**Uncharacterized protein (PF3D7_0417000), Plasmodium falciparum**

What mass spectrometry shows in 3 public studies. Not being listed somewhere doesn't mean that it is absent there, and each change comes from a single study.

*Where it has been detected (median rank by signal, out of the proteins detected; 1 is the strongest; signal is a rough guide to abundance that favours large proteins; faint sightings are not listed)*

• stage V gametocytes [rank 510 of 2300 (1 study)]
• gametocytes [rank 2100 of 4300 (1 study)]
• cultured cells [rank 2800 of 4100 (1 study)]

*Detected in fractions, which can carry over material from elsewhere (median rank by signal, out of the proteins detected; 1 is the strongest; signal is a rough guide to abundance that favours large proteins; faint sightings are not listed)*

• gametocytes, 45-60% sucrose fraction [rank 200 of 1700 (1 study)]
• gametocytes, 35-45% sucrose fraction [rank 210 of 1700 (1 study)]
• gametocytes, 25-35% sucrose fraction [rank 230 of 1600 (1 study)]

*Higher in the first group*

• Plasmodium falciparum IGP2 gametocytes in cultured human red blood cells; DPL deletion vs wild type, day 6: 1.9× (n=4)
• Plasmodium falciparum IGP2 gametocytes in cultured human red blood cells; DPL deletion vs wild type, day 9: 1.6× (n=4)
• Plasmodium falciparum IGP2 gametocytes in cultured human red blood cells; DPL deletion vs wild type, day 12: 1.6× (n=4)

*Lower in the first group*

• Plasmodium falciparum parasites in cultured human red blood cells, whole cell lysate; GID1 knockout vs wild type: 2.4× (n=5)
• Plasmodium falciparum parasites in cultured human red blood cells, whole cell lysate; GID2 knockout vs wild type: 4.4× (n=5)